# Chlorocebus sabaeus CUL5, Cullin 5

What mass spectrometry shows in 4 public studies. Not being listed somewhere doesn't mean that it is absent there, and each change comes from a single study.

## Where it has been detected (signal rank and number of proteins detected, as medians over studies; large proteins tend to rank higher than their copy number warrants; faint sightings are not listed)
Vero E6 cells (Chlorocebus sabaeus with Severe acute respiratory syndrome coronavirus 2)  #1900 of 4400 (3 studies, 1600 to 3300)
Vero E6 cells  #2300 of 5100 (2 studies, 1100 to 3500)
COS-7 cells  #3400 of 7900 (1 study)